== 2-Amino-3-phosphonopropionic acid ==

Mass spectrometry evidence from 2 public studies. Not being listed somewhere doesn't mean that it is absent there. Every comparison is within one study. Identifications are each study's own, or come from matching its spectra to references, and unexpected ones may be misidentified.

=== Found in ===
* extensor digitorum longus muscle (Mus musculus) [1 study]
* soleus muscle (Mus musculus) [1 study]

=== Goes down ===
* hypoxia (2% O2) vs normoxia (21% O2), in human HCT-116 colorectal cancer cells, aqueous-phase metabolite extract: 1.8x (n=10)
* anoxia (0.1% O2) vs normoxia (21% O2), in human HCT-116 colorectal cancer cells, aqueous-phase metabolite extract: 1.5x (n=10)